## Mus musculus AU015836 – Mitochondrial intermembrane space import and assembly protein 40 [B2RUM3]

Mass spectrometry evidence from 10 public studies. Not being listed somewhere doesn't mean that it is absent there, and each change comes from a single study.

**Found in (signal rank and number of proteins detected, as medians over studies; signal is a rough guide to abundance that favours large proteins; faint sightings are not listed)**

* mini-oocytes [#670 of 6000 (1 study)]
* full-grown oocytes [#600 of 4200 (1 study)]
* oocytes [#460 of 1800 (4 studies, 240 to 2200)]
* testis [#2300 of 5900 (3 studies, 930 to 3600)]
* CGR8 cells [#3100 of 6000 (1 study)]

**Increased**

* postnatal day 5 vs day 2 — oocytes isolated from mouse ovaries — 1.7-fold (n=6)
* postnatal day 15 vs day 10 — oocytes isolated from mouse ovaries — 2.5-fold (n=6)

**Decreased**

* 96 h vs 0 h — mouse embryonic stem cell-derived gastruloids — quantified only in 0 h (n=3)
* 120 h vs 0 h — mouse embryonic stem cell-derived gastruloids — quantified only in 0 h (n=3)
* 8F mini-oocytes (day 21) vs in vivo fully grown oocytes — oocyte-like cells (mini-oocytes) induced in culture from mouse embryonic stem cells vs fully grown oocytes collected from ovaries of mice — 1.8-fold (n=3)
* metaphase I vs germinal vesicle stage — fully grown oocytes of adult mice — 2.8-fold (n=2)